## yfjR – Uncharacterized oxidoreductase YfjR in Bacillus subtilis

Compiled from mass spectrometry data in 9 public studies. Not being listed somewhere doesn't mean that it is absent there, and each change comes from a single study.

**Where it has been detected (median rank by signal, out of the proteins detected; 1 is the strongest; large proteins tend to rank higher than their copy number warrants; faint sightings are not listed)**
  spores and germinating cells — #550 of 1500 (1 study)
  pellicle biofilm — #780 of 2500 (1 study)
  cultured cells — #950 of 1700 (4 studies, 720 to 1100)
  spores — #860 of 1300 (1 study)

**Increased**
  cytosolic proteins of Bacillus subtilis 168 trp+ grown in Belitsky minimal medium | 1 mM diamide for 1 h vs untreated control | 7.5x (n=3)
  Bacillus subtilis PY79 wild-type cells | 3% ethanol (60 min) vs untreated | 3.2x (n=3)
  Bacillus subtilis PY79 cells with clean deletion of rsbRA-rsbS and all other stressosome components | 3% ethanol (60 min) vs untreated, in stressosome deletion strain | 3.6x (n=3)
  Bacillus subtilis PY79 cells with stop codons in rsbRA and rsbS and deletion of other stressosome components | 3% ethanol (60 min) vs untreated, in rsbRA/rsbS stop-codon strain | 2.6x (n=3)
  pellicle biofilm of Bacillus subtilis NCIB 3610 | 20 h vs 8 h of biofilm growth | 2x (n=3)
  pellicle biofilm of Bacillus subtilis NCIB 3610 | 32 h vs 8 h of biofilm growth | 2.1x (n=3)